## PF3D7_0303500 Spindle pole body protein, putative, Plasmodium falciparum

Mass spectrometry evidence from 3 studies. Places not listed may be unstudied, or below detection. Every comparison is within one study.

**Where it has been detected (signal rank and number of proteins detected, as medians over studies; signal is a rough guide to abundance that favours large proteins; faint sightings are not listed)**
- gametocytes  no. 990 of 4300 (1 study)
- cultured cells  no. 2100 of 3800 (2 studies, 2000 to 2300)

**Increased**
- Plasmodium falciparum parasites in cultured human red blood cells, whole cell lysate | GID1 knockout vs wild type | 1.5x (n=5)
- Plasmodium falciparum parasites in cultured human red blood cells, whole cell lysate | GID2 knockout vs wild type | 1.9x (n=5)

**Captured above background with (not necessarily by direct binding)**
- streptavidin pull-downs from Plasmodium falciparum 3D7-iGP stage III gametocytes grown in human erythrocytes | SPM3-BirA*-GFP pull-down vs parental control pull-down | 2.2x (n=3)